Bos taurus CRLF3 HGNC Symbol [E1BCF2]

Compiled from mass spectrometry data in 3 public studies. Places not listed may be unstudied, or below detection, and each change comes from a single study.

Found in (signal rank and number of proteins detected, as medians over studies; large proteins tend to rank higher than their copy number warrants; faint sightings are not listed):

- oocytes: rank 450 of 840 (1 study)
- peripheral blood lymphocytes: rank 760 of 1900 (1 study)
- testis: rank 3000 of 4400 (1 study)